# ponA Penicillin-binding protein 1A, Streptococcus pneumoniae

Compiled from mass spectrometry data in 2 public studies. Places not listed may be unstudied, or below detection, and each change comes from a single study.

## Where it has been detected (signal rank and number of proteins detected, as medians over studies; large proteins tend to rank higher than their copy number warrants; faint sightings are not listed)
• cultured cells: #220 of 1100 (2 studies, 170 to 260)

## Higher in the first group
• in vivo-mimicking metal medium (IVM-CDM) vs standard CDM [Streptococcus pneumoniae strain BHN100 cultured to exponential phase]: 1.5× (n=3)
• in vivo-mimicking metal medium (IVM-CDM) vs standard CDM [Streptococcus pneumoniae strain BHN418 cultured to exponential phase]: 1.9× (n=3)